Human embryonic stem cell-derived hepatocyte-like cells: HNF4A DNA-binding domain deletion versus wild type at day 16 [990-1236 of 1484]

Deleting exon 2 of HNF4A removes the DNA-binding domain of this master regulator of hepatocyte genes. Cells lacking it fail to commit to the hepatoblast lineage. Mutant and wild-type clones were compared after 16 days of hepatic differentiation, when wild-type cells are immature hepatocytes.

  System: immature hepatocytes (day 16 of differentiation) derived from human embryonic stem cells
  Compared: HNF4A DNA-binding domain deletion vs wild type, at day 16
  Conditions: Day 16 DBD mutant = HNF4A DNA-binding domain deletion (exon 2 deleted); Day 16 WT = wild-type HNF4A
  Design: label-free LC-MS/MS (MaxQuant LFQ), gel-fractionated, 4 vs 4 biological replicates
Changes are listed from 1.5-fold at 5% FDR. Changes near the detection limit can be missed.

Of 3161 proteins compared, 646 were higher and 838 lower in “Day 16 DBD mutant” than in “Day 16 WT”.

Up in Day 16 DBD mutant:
gene	protein	fold	replicates_agreeing
RANBP1	Ran-specific GTPase-activating protein	1.7×	4/4
TUBB4B	Tubulin beta-4B chain	1.6×	4/4
COPS5	COP9 signalosome complex subunit 5	1.6×	4/4
OGA	Protein O-GlcNAcase	1.6×	4/4
RIC8A	Chaperone Ric-8A	1.6×	4/4
GNPDA1	Glucosamine-6-phosphate deaminase 1	1.6×	4/4
NAA50	N-alpha-acetyltransferase 50	1.6×	4/4
TTC1	Tetratricopeptide repeat protein 1	1.6×	4/4
BROX	BRO1 domain-containing protein BROX	1.6×	4/4
RABEP2	Rab GTPase-binding effector protein 2	1.6×	4/4
EFTUD2	116 kDa U5 small nuclear ribonucleoprotein component	1.6×	4/4
SZRD1	SUZ RNA-binding domain-containing	1.6×	3/3
PPIA	Peptidyl-prolyl cis-trans isomerase A	1.6×	4/4
UBA6	Ubiquitin-like modifier-activating enzyme 6	1.6×	4/4
CD2AP	CD2-associated protein	1.6×	4/4
TRIR	Telomerase RNA component interacting RNase	1.6×	4/4
SEPHS1	Selenide, water dikinase 1	1.6×	4/4
DUSP23	Dual specificity protein phosphatase 23	1.6×	4/4
HMBS	Porphobilinogen deaminase	1.6×	4/4
TAPT1	Transmembrane anterior posterior transformation protein 1 homolog	1.6×	4/4
RPL10	Large ribosomal subunit protein uL16	1.6×	4/4
IPO7	Importin-7	1.6×	4/4
EIF3I	Eukaryotic translation initiation factor 3 subunit I	1.6×	4/4
NSFL1C	NSFL1 cofactor p47	1.6×	4/4
RPL22	Large ribosomal subunit protein eL22	1.6×	4/4
MIEN1	Migration and invasion enhancer 1	1.6×	4/4
CUL3	Cullin-3	1.6×	4/4
MAPK3	Mitogen-activated protein kinase 3	1.6×	4/4
IGF2BP3	Insulin-like growth factor 2 mRNA-binding protein 3	1.6×	4/4
MSH2	DNA mismatch repair protein Msh2	1.6×	4/4
PGLS	6-phosphogluconolactonase	1.6×	4/4
GART	Trifunctional purine biosynthetic protein adenosine-3	1.6×	4/4
COPS4	COP9 signalosome complex subunit 4	1.6×	4/4
FKBP5	Peptidyl-prolyl cis-trans isomerase FKBP5	1.6×	4/4
EIF3C/EIF3CL	Eukaryotic translation initiation factor 3 subunit C	1.6×	4/4
AGRN	Agrin	1.6×	4/4
DNAJC8	DnaJ homolog subfamily C member 8	1.6×	4/4
WDR44	WD repeat-containing protein 44	1.6×	4/4
NELFB	Negative elongation factor B	1.6×	4/4
THOP1	Thimet oligopeptidase	1.6×	4/4
PTDSS2	Phosphatidylserine synthase 2	1.6×	4/4
IAH1	Isoamyl acetate-hydrolyzing esterase 1 homolog	1.6×	4/4
DDX5	Probable ATP-dependent RNA helicase DDX5	1.6×	4/4
EIF3D	Eukaryotic translation initiation factor 3 subunit D	1.6×	4/4
RPLP1	Large ribosomal subunit protein P1	1.6×	4/4
RPS18	Small ribosomal subunit protein uS13	1.6×	4/4
RPL15	Large ribosomal subunit protein eL15	1.6×	4/4
PTPN12	Tyrosine-protein phosphatase non-receptor type 12	1.6×	4/4
PSME4	Proteasome activator complex subunit 4	1.6×	4/4
EPRS1	Bifunctional glutamate/proline--tRNA ligase	1.6×	4/4
RPS13	Small ribosomal subunit protein uS15	1.6×	4/4
RPS23	Small ribosomal subunit protein uS12	1.6×	4/4
RPS4X/RPS4Y1	Small ribosomal subunit protein eS4, X isoform	1.6×	4/4
TARDBP	TAR DNA-binding protein 43	1.6×	4/4
HIKESHI	Protein Hikeshi	1.6×	4/4
UBR4	E3 ubiquitin-protein ligase UBR4	1.6×	4/4
SLC3A2	Amino acid transporter heavy chain SLC3A2	1.6×	4/4
FXR1	RNA-binding protein FXR1	1.6×	4/4
LZIC	Protein LZIC	1.6×	4/4
PTPA	Serine/threonine-protein phosphatase 2A activator	1.6×	4/4
EMC2	ER membrane protein complex subunit 2	1.6×	4/4
EIF4A3	Eukaryotic initiation factor 4A-III	1.6×	4/4
MOB1A	MOB kinase activator 1A	1.6×	4/4
PRMT1	Protein arginine N-methyltransferase 1	1.6×	4/4
PRPF19	Pre-mRNA-processing factor 19	1.6×	4/4
PSMD5	26S proteasome non-ATPase regulatory subunit 5	1.6×	4/4
PSMC4	26S proteasome regulatory subunit 6B	1.6×	4/4
KPNA4	Importin subunit alpha-3	1.6×	4/4
PAICS	Bifunctional phosphoribosylaminoimidazole carboxylase/phosphoribosylaminoimidazole succinocarboxamide synthetase	1.6×	4/4
GLOD4	Glyoxalase domain-containing protein 4	1.6×	4/4
RPL5	Large ribosomal subunit protein uL18	1.6×	4/4
GPS1	COP9 signalosome complex subunit 1	1.6×	4/4
SNF8	Vacuolar-sorting protein SNF8	1.6×	4/4
RPA2	Replication protein A 32 kDa subunit	1.6×	4/4
NAP1L1	Nucleosome assembly protein 1-like 1	1.6×	4/4
VPS4B	Vacuolar protein sorting-associated protein 4B	1.6×	4/4
NUDT1	Oxidized purine nucleoside triphosphate hydrolase	1.6×	4/4
PPIE	Peptidyl-prolyl cis-trans isomerase E	1.6×	4/4
ATP13A3	Polyamine-transporting ATPase 13A3	1.6×	4/4
SGTA	Small glutamine-rich tetratricopeptide repeat-containing protein alpha	1.6×	4/4
CHORDC1	Cysteine and histidine-rich domain-containing protein 1	1.6×	4/4
UNC119B	Protein unc-119 homolog B	1.6×	4/4
AGFG1	Arf-GAP domain and FG repeat-containing protein 1	1.6×	4/4
MAP2K2	Dual specificity mitogen-activated protein kinase kinase 2	1.6×	4/4
LSM2	U6 snRNA-associated Sm-like protein LSm2	1.6×	4/4
ERLIN2	Erlin-2	1.6×	4/4
RRBP1	Ribosome-binding protein 1	1.6×	4/4
IPO5	Importin-5	1.6×	4/4
NELFA	Negative elongation factor A	1.6×	4/4
CUL4B	Cullin-4B	1.6×	4/4
POLR3A	DNA-directed RNA polymerase III subunit RPC1	1.6×	2/2
NME2	Nucleoside diphosphate kinase B	1.6×	4/4
MACF1	Microtubule-actin cross-linking factor 1, isoforms 1/2/3/4/5	1.6×	4/4
PSMB6	Proteasome subunit beta type-6	1.6×	4/4
NAA25	N-alpha-acetyltransferase 25, NatB auxiliary subunit	1.6×	4/4
PGM1	Phosphoglucomutase-1	1.6×	4/4
STRN	Striatin	1.6×	4/4
TXN	Thioredoxin	1.6×	4/4
UBE2V2	Ubiquitin-conjugating enzyme E2 variant 2	1.6×	4/4
THUMPD1	THUMP domain-containing protein 1	1.6×	4/4
H4C1	Histone H4	1.6×	4/4
ESRP1	Epithelial splicing regulatory protein 1	1.6×	4/4
PSMA1	Proteasome subunit alpha type-1	1.6×	4/4
FADD	FAS-associated death domain protein	1.6×	4/4
TALDO1	Transaldolase	1.6×	4/4
RPS25	Small ribosomal subunit protein eS25	1.6×	4/4
RBX1	E3 ubiquitin-protein ligase RBX1	1.6×	4/4
MAT2A	S-adenosylmethionine synthase isoform type-2	1.6×	4/4
OTUB1	Ubiquitin thioesterase OTUB1	1.6×	4/4
VBP1	Prefoldin subunit 3	1.6×	4/4
TIPRL	TIP41-like protein	1.6×	4/4
CRK	Adapter molecule crk	1.6×	4/4
TPD52	Tumor protein D52	1.6×	4/4
CSE1L	Exportin-2	1.6×	4/4
MAP2K4	Dual specificity mitogen-activated protein kinase kinase 4	1.6×	4/4
STAM	Signal transducing adapter molecule 1	1.6×	4/4
PSMC3	26S proteasome regulatory subunit 6A	1.6×	4/4
RPS2	Small ribosomal subunit protein uS5	1.5×	4/4
HPF1	Histone PARylation factor 1	1.5×	4/4
TRAM1	Translocating chain-associated membrane protein 1	1.5×	4/4
LSM3	U6 snRNA-associated Sm-like protein LSm3	1.5×	4/4
HTATSF1	17S U2 SnRNP complex component HTATSF1	1.5×	4/4
PPP2R5E	Serine/threonine-protein phosphatase 2A 56 kDa regulatory subunit epsilon isoform	1.5×	4/4

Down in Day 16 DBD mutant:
symbol	protein	fold	replicates_agreeing
GBF1	Golgi-specific brefeldin A-resistance guanine nucleotide exchange factor 1	1.9×	4/4
PDIA3	Protein disulfide-isomerase A3	1.9×	4/4
CALR	Calreticulin	1.9×	4/4
TPM2	Tropomyosin beta chain	1.9×	4/4
MRPL16	Large ribosomal subunit protein uL16m	1.9×	4/4
TBC1D9B	TBC1 domain family member 9B	1.9×	3/3
CRTAP	Cartilage-associated protein	1.9×	4/4
CST3	Cystatin-C	1.9×	4/4
UQCC1	Ubiquinol-cytochrome c reductase complex assembly factor 1	1.9×	4/4
PDF	Peptide deformylase, mitochondrial	1.9×	4/4
ABCB7	Iron-sulfur clusters transporter ABCB7, mitochondrial	1.9×	4/4
TOM1	Target of Myb1 membrane trafficking protein	1.9×	4/4
ALDH3A2	Aldehyde dehydrogenase family 3 member A2	1.9×	4/4
NDUFA8	NADH dehydrogenase [ubiquinone] 1 alpha subcomplex subunit 8	1.9×	3/3
S100A13	Protein S100-A13	1.9×	4/4
SERPINB1	Leukocyte elastase inhibitor	1.9×	4/4
ITGB1	Integrin beta-1	1.9×	4/4
PEX11B	Peroxisomal membrane protein 11B	1.8×	4/4
PDIA6	Protein disulfide-isomerase A6	1.8×	4/4
COX5A	Cytochrome c oxidase subunit 5A, mitochondrial	1.8×	4/4
GANAB	Neutral alpha-glucosidase AB	1.8×	4/4
AKR1B10	Aldo-keto reductase family 1 member B10	1.8×	4/4
PNP	Purine nucleoside phosphorylase	1.8×	4/4
HADHA	Trifunctional enzyme subunit alpha, mitochondrial	1.8×	4/4
FABP3	Fatty acid-binding protein, heart	1.8×	4/4
COQ7	NADPH-dependent 3-demethoxyubiquinone 3-hydroxylase, mitochondrial	1.8×	4/4
MRPL24	Large ribosomal subunit protein uL24m	1.8×	4/4
COMT	Catechol O-methyltransferase	1.8×	4/4
MRPL17	Large ribosomal subunit protein bL17m	1.8×	4/4
SHMT2	Serine hydroxymethyltransferase, mitochondrial	1.8×	4/4
TIMM23/TIMM23B	Mitochondrial import inner membrane translocase subunit Tim23	1.8×	4/4
ABCC10	ATP-binding cassette sub-family C member 10	1.8×	4/4
ME2	NAD-dependent malic enzyme, mitochondrial	1.8×	4/4
DAP3	Small ribosomal subunit protein mS29	1.8×	4/4
NDUFAF4	NADH dehydrogenase [ubiquinone] 1 alpha subcomplex assembly factor 4	1.8×	4/4
PXDN	Peroxidasin homolog	1.8×	4/4
LACTB2	Endoribonuclease LACTB2	1.8×	4/4
IDH2	Isocitrate dehydrogenase [NADP], mitochondrial	1.8×	4/4
EPHX1	Epoxide hydrolase 1	1.8×	4/4
THOC7	THO complex subunit 7	1.8×	3/3
NDUFA2	NADH dehydrogenase [ubiquinone] 1 alpha subcomplex subunit 2	1.8×	2/2
TOR1AIP2	Torsin-1A-interacting protein 2	1.8×	4/4
ALDH4A1	Delta-1-pyrroline-5-carboxylate dehydrogenase, mitochondrial	1.8×	4/4
PDIA5	Protein disulfide-isomerase A5	1.8×	4/4
LAMTOR2	Ragulator complex protein LAMTOR2	1.8×	4/4
CLYBL	Citramalyl-CoA lyase, mitochondrial	1.8×	3/3
HARS2	Histidine--tRNA ligase, mitochondrial	1.8×	4/4
MRPL48	Large ribosomal subunit protein mL48	1.8×	4/4
RAB3D	Ras-related protein Rab-3D	1.8×	4/4
TMEM104	Transmembrane protein 104	1.8×	4/4
QPRT	Nicotinate-nucleotide pyrophosphorylase [carboxylating]	1.8×	4/4
YIF1A	Protein YIF1A	1.8×	3/3
FXN	Frataxin, mitochondrial	1.8×	4/4
CPNE3	Copine-3	1.8×	4/4
ATP6V1H	V-type proton ATPase subunit H	1.8×	4/4
MAN2B1	Lysosomal alpha-mannosidase	1.8×	4/4
ELOVL1	Very long chain fatty acid elongase 1	1.8×	3/3
MRPL41	Large ribosomal subunit protein mL41	1.8×	4/4
NUP35	Nucleoporin NUP35	1.8×	4/4
DPM3	Dolichol-phosphate mannosyltransferase subunit 3	1.8×	4/4
SNAP23	Synaptosomal-associated protein 23	1.8×	4/4
PRXL2A	Peroxiredoxin-like 2A	1.8×	4/4
FLOT1	Flotillin-1	1.8×	4/4
SEC24A	Protein transport protein Sec24A	1.8×	4/4
HGSNAT	Heparan-alpha-glucosaminide N-acetyltransferase	1.8×	2/2
ATP6V1B2	V-type proton ATPase subunit B, brain isoform	1.8×	4/4
GALNS	N-acetylgalactosamine-6-sulfatase	1.8×	4/4
MRPL18	Large ribosomal subunit protein uL18m	1.8×	4/4
MRPL37	Large ribosomal subunit protein mL37	1.8×	4/4
FIS1	Mitochondrial fission 1 protein	1.8×	4/4
MRPL28	Large ribosomal subunit protein bL28m	1.8×	4/4
SUCLG1	Succinate--CoA ligase [ADP/GDP-forming] subunit alpha, mitochondrial	1.8×	4/4
HTATIP2	Protein HTATIP2	1.8×	4/4
THOC1	THO complex subunit 1	1.7×	4/4
PYGL	Glycogen phosphorylase, liver form	1.7×	4/4
FAM210A	Protein FAM210A	1.7×	4/4
HEXB	Beta-hexosaminidase subunit beta	1.7×	4/4
ATP6V1E1	V-type proton ATPase subunit E 1	1.7×	4/4
FAM114A1	Protein NOXP20	1.7×	4/4
IDH3G	Isocitrate dehydrogenase [NAD] subunit gamma, mitochondrial	1.7×	2/2
CPT2	Carnitine O-palmitoyltransferase 2, mitochondrial	1.7×	4/4
TRAP1	Heat shock protein 75 kDa, mitochondrial	1.7×	4/4
TEX264	Testis-expressed protein 264	1.7×	4/4
SLC29A1	Equilibrative nucleoside transporter 1	1.7×	4/4
NDUFA6	NADH dehydrogenase [ubiquinone] 1 alpha subcomplex subunit 6	1.7×	4/4
IGF2R	Cation-independent mannose-6-phosphate receptor	1.7×	4/4
RPL29	Large ribosomal subunit protein eL29	1.7×	4/4
ALDH7A1	Alpha-aminoadipic semialdehyde dehydrogenase	1.7×	4/4
TOMM70	Mitochondrial import receptor subunit TOM70	1.7×	4/4
MRPS33	Small ribosomal subunit protein mS33	1.7×	4/4
SLC25A1	Tricarboxylate transport protein, mitochondrial	1.7×	4/4
COL18A1	Collagen alpha-1(XVIII) chain	1.7×	4/4
SLC12A9	Solute carrier family 12 member 9	1.7×	4/4
SLC43A2	Large neutral amino acids transporter small subunit 4	1.7×	4/4
COL12A1	Collagen alpha-1(XII) chain	1.7×	4/4
SLC39A11	Zinc transporter ZIP11	1.7×	2/2
RIDA	2-iminobutanoate/2-iminopropanoate deaminase	1.7×	4/4
UQCRB	Cytochrome b-c1 complex subunit 7	1.7×	4/4
SPG21	Maspardin	1.7×	2/2
ATAD1	Outer mitochondrial transmembrane helix translocase	1.7×	4/4
MRPL22	Large ribosomal subunit protein uL22m	1.7×	4/4
DIABLO	Diablo IAP-binding mitochondrial protein	1.7×	4/4
LAMTOR3	Ragulator complex protein LAMTOR3	1.7×	4/4
C1QBP	Complement component 1 Q subcomponent-binding protein, mitochondrial	1.7×	4/4
NDUFS6	NADH dehydrogenase [ubiquinone] iron-sulfur protein 6, mitochondrial	1.7×	4/4
SEPTIN8	Septin-8	1.7×	4/4
SGSH	N-sulphoglucosamine sulphohydrolase	1.7×	4/4
MRPS31	Small ribosomal subunit protein mS31	1.7×	4/4
RAB5C	Ras-related protein Rab-5C	1.7×	4/4
ATP5F1E/ATP5F1EP2	ATP synthase F(1) complex subunit epsilon, mitochondrial	1.7×	4/4
FGF2	Fibroblast growth factor 2	1.7×	3/3
CERS2	Ceramide synthase 2	1.7×	4/4
BORCS6	BLOC-1-related complex subunit 6	1.7×	4/4
MRPL40	Large ribosomal subunit protein mL40	1.7×	4/4
HADHB	Trifunctional enzyme subunit beta, mitochondrial	1.7×	4/4
PDP1	[Pyruvate dehydrogenase [acetyl-transferring]]-phosphatase 1, mitochondrial	1.7×	4/4
H1-0	Histone H1.0	1.7×	4/4
MRPS7	Small ribosomal subunit protein uS7m	1.7×	4/4
MFSD8	Major facilitator superfamily domain-containing protein 8	1.7×	3/3
MRPS11	Small ribosomal subunit protein uS11m	1.7×	4/4
MRPS22	Small ribosomal subunit protein mS22	1.7×	4/4
MRPL27	Large ribosomal subunit protein bL27m	1.7×	4/4
LRPAP1	Alpha-2-macroglobulin receptor-associated protein	1.7×	4/4
MRPL19	Large ribosomal subunit protein bL19m	1.7×	4/4